Drosophila melanogaster l(2)k01209, Uridine kinase

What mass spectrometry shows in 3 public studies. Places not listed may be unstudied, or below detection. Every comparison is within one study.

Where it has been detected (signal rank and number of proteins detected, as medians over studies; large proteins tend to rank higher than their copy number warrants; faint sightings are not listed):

  S2R+ cells  #2300 of 4200 (1 study)
  prepupa  #4600 of 6900 (1 study)

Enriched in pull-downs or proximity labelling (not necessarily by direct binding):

  cytosolic V5-TurboID vs lacZ without TurboID — NeutrAvidin pull-downs of biotinylated proteins from fat body of non-ablated Drosophila melanogaster larvae, sampled at the 0 h time point — quantified only in cytosolic V5-TurboID (n=3)